Dmel\CG4306, Gamma-glutamylcyclotransferase, Drosophila melanogaster

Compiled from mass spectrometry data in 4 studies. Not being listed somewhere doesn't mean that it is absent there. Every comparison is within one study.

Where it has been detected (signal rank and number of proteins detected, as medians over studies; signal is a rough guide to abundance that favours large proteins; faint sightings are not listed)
• prepupa	no. 470 of 6900 (1 study)
• larva	no. 1100 of 5100 (2 studies, 960 to 1200)
• testis	no. 2400 of 5700 (1 study)

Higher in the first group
• indirect flight muscles of adult Drosophila melanogaster; salm knockdown vs wild type: 3.4× (n=2)

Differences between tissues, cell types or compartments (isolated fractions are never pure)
• Drosophila melanogaster; jump muscle vs flight muscle: 2× higher (n=2)